Zdhhc21 (Palmitoyltransferase) in Rattus norvegicus

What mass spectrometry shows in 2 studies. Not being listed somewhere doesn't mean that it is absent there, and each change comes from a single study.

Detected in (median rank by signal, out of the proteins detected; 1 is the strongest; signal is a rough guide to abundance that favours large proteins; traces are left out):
• astrocytes [no. 1600 of 3700 (1 study)]

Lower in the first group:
• 3 days of differentiation vs undifferentiated myoblasts [membrane-enriched fraction of rat L6 myoblast cell line differentiated into myotubes]: 1.9× (n=3)
• 7-day myotubes vs undifferentiated myoblasts [membrane-enriched fraction of rat L6 myoblast cell line differentiated into myotubes]: 3.6× (n=3)